Vitis vinifera VITISV_027896 (Plasma membrane ATPase)

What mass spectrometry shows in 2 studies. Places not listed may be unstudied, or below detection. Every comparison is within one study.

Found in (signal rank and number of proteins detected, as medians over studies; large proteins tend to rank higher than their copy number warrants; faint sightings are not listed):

- berry skin | rank 340 of 1000 (1 study)
- leaf (Vitis vinifera with Grapevine red blotch virus) | rank 1400 of 3000 (1 study)
- leaf | rank 1400 of 2900 (1 study)
- leaf petiole | rank 1800 of 3900 (1 study)
- leaf petiole (Vitis vinifera with Grapevine red blotch virus) | rank 1900 of 4000 (1 study)